Equus caballus KYAT1 Kynurenine aminotransferase 1 [A0A9L0RBT7]

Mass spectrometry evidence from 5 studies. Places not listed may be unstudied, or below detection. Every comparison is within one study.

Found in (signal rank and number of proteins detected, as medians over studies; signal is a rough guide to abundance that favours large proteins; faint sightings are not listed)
right atrium	#590 of 3900 (2 studies, 450 to 730)
left ventricle	#680 of 3600 (2 studies, 470 to 900)
left atrium	#670 of 3100 (3 studies, 450 to 670)
right ventricle	#840 of 4600 (1 study)
superficial digital flexor tendon	#2300 of 4600 (1 study)
articular cartilage	#1900 of 3000 (1 study)
deep digital flexor tendon	#2300 of 3900 (1 study)
common digital extensor tendon	#2400 of 3800 (1 study)